**Effect of Lamp2a knockout on mouse cortex and hippocampus proteins**

Pooled cortex and hippocampus from mice lacking LAMP2A were compared with wild-type controls by label-free proteomics. LAMP2A is the lysosomal membrane receptor that imports substrate proteins in chaperone-mediated autophagy (CMA).

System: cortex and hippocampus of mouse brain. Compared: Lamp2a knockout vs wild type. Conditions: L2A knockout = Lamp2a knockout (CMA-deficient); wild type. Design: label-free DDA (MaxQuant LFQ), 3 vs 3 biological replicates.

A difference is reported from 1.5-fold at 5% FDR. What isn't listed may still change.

Of 2133 proteins tested, 42 were higher and 25 lower in “L2A knockout” than in “wild type”.

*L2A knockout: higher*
• Slc6a11 – Sodium- and chloride-dependent GABA transporter 3; 2.9x, 3/3 agree
• Syt2 – Synaptotagmin-2; 2.5x, 3/3 agree
• Lgi3 – Leucine-rich repeat LGI family member 3; 2.4x, 3/3 agree
• Gad2 – Glutamate decarboxylase 2; 2.1x, 3/3 agree
• Reep5 – Receptor expression-enhancing protein 5; 2.1x, 3/3 agree
• Nefh – Neurofilament heavy polypeptide; 1.9x, 3/3 agree
• Plp1 – Myelin proteolipid protein; 1.9x, 3/3 agree
• Rab2a – Ras-related protein Rab-2A; 1.9x, 3/3 agree
• Ptma – Prothymosin alpha; 1.8x, 3/3 agree
• Rps29 – Small ribosomal subunit protein uS14; 1.8x, 3/3 agree
• Dynll2 – Dynein light chain 2, cytoplasmic; 1.8x, 3/3 agree
• Cd81 – CD81 antigen; 1.8x, 3/3 agree
• Hprt1 – Hypoxanthine-guanine phosphoribosyltransferase; 1.8x, 3/3 agree
• Gap43 – Neuromodulin; 1.8x, 3/3 agree
• Tmsb4x – Thymosin beta-4; 1.7x, 3/3 agree
• Mpc2 – Mitochondrial pyruvate carrier 2; 1.7x, 3/3 agree
• Lypla1 – Acyl-protein thioesterase 1; 1.7x, 3/3 agree
• Slc4a4 – Electrogenic sodium bicarbonate cotransporter 1; 1.7x, 3/3 agree
• Mag – Myelin-associated glycoprotein; 1.7x, 3/3 agree
• Mog – Myelin-oligodendrocyte glycoprotein; 1.7x, 3/3 agree
• Ctsb – Cathepsin B; 1.7x, 3/3 agree
• Ca2 – Carbonic anhydrase 2; 1.7x, 3/3 agree
• Sirt2 – NAD-dependent protein deacetylase sirtuin-2; 1.7x, 3/3 agree
• Abat – 4-aminobutyrate aminotransferase, mitochondrial; 1.7x, 3/3 agree
• Nefm – Neurofilament medium polypeptide; 1.6x, 3/3 agree
• Ndufa4 – Cytochrome c oxidase subunit NDUFA4; 1.6x, 3/3 agree
• Gpm6a – Neuronal membrane glycoprotein M6-a; 1.6x, 3/3 agree
• Gng12 – Guanine nucleotide-binding protein G(I)/G(S)/G(O) subunit gamma-12; 1.6x, 3/3 agree
• Nefl – Neurofilament light polypeptide; 1.6x, 3/3 agree
• Arf3/Arf2 – ADP-ribosylation factor 3; 1.6x, 3/3 agree
• Epdr1 – Mammalian ependymin-related protein 1; 1.6x, 3/3 agree
• Gstm1 – Glutathione S-transferase Mu 1; 1.6x, 3/3 agree
• Atp1b1 – Sodium/potassium-transporting ATPase subunit beta-1; 1.5x, 3/3 agree
• Hsd17b12 – Very-long-chain 3-oxoacyl-CoA reductase; 1.5x, 3/3 agree
• Vsnl1 – Visinin-like protein 1; 1.5x, 3/3 agree
• Gstm5 – Glutathione S-transferase Mu 5; 1.5x, 3/3 agree
• Ywhaq – 14-3-3 protein theta; 1.5x, 3/3 agree
• Cend1 – Cell cycle exit and neuronal differentiation protein 1; 1.5x, 3/3 agree
• Pvalb – Parvalbumin alpha; 1.5x, 3/3 agree

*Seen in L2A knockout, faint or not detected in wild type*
• Nsdhl – Sterol-4-alpha-carboxylate 3-dehydrogenase, decarboxylating; 3/3 replicates
• Sncg – Gamma-synuclein; 3/3 replicates
• Cdkl5 – Cyclin-dependent kinase-like 5; 3/3 replicates

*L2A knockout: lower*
• Prkcd – Protein kinase C delta type; 2.1x, 3/3 agree
• Atat1 – Alpha-tubulin N-acetyltransferase 1; 2x, 3/3 agree
• Tars1 – Threonine--tRNA ligase 1, cytoplasmic; 2x, 3/3 agree
• Srp68 – Signal recognition particle subunit SRP68; 1.9x, 3/3 agree
• Dlgap1 – Disks large-associated protein 1; 1.9x, 3/3 agree
• Lin7b – Protein lin-7 homolog B; 1.8x, 3/3 agree
• Armc6 – Armadillo repeat-containing protein 6; 1.8x, 3/3 agree
• Rps25 – Small ribosomal subunit protein eS25; 1.7x, 3/3 agree
• Ndufa1 – NADH dehydrogenase [ubiquinone] 1 alpha subcomplex subunit 1; 1.7x, 3/3 agree
• Strn4 – Striatin-4; 1.7x, 3/3 agree
• Sh3bgrl3 – SH3 domain-binding glutamic acid-rich-like protein 3; 1.6x, 3/3 agree
• Rpl14 – Large ribosomal subunit protein eL14; 1.6x, 3/3 agree
• Cpne5/Cpne9 – Copine-5; 1.6x, 3/3 agree
• Plppr4 – Phospholipid phosphatase-related protein type 4; 1.6x, 3/3 agree
• Erp29 – Endoplasmic reticulum resident protein 29; 1.6x, 3/3 agree
• Vps51 – Vacuolar protein sorting-associated protein 51 homolog; 1.6x, 3/3 agree
• Dmtn – Dematin; 1.6x, 3/3 agree
• C2cd4c – C2 calcium-dependent domain-containing protein 4C; 1.6x, 3/3 agree
• Ccsap – Centriole, cilia and spindle-associated protein; 1.6x, 3/3 agree
• Ak5 – Adenylate kinase isoenzyme 5; 1.5x, 3/3 agree
• Psmb7 – Proteasome subunit beta type-7; 1.5x, 3/3 agree
• Camk2a – Calcium/calmodulin-dependent protein kinase type II subunit alpha; 1.5x, 3/3 agree
• Gas7 – Growth arrest-specific protein 7; 1.5x, 3/3 agree
• Epn1 – Epsin-1; 1.5x, 3/3 agree
• Kctd12 – BTB/POZ domain-containing protein KCTD12; 1.5x, 3/3 agree

Raised proteins include markers of GABAergic signalling (glutamate decarboxylase 2, the GABA transporter GAT3, synaptotagmin-2), myelin components (PLP1, MAG, MOG) and lysosomal cathepsin B. CaMKII alpha, abundant in excitatory neurons, is somewhat lower. Since this is dissected whole tissue, part of these differences may reflect the proportion of white matter or of particular cell types in each sample.